== GPX4 Glutathione peroxidase, Macaca mulatta ==

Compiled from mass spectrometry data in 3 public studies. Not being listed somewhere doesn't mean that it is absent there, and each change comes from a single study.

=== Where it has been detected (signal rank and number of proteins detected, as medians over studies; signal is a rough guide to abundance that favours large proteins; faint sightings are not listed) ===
  kidney  #480 of 5900 (1 study)
  thymus  #700 of 6800 (1 study)
  adrenal gland  #720 of 7100 (1 study)
  lung  #700 of 6200 (1 study)
  hypothalamus  #720 of 6100 (1 study)
  hippocampus  #810 of 5800 (1 study)
  supramarginal gyrus  #830 of 6200 (1 study)
  spleen  #940 of 6400 (1 study)
  frontal pole  #940 of 6000 (1 study)
  superior temporal gyrus  #980 of 6000 (1 study)
  liver  #980 of 4900 (1 study)
  pancreas  #1100 of 5300 (1 study)
  pituitary gland  #1300 of 7200 (1 study)
  carotid artery  #1000 of 4500 (1 study)
  stomach  #1300 of 6600 (1 study)
  aortic arch  #1100 of 4800 (1 study)
  skeletal muscle  #720 of 2000 (1 study)
  skin of back  #1200 of 5300 (1 study)
  cecum  #1400 of 6500 (1 study)
  femoral artery  #1000 of 3500 (1 study)
  thyroid gland  #1300 of 5000 (1 study)
  duodenum  #1400 of 5900 (1 study)
  dorsolateral prefrontal cortex  #650 of 1100 (1 study)
  entorhinal cortex  #740 of 1300 (1 study)
  femoral vein  #1200 of 3300 (1 study)
  primary visual cortex  #740 of 1200 (1 study)
  seminal plasma  #930 of 1600 (1 study)
  uterus  #1600 of 4800 (1 study)
  heart  #1500 of 3300 (1 study)
  fallopian tube  #2600 of 6400 (1 study)
  ovary  #2300 of 4400 (1 study)
  ileocecum  #2900 of 5300 (1 study)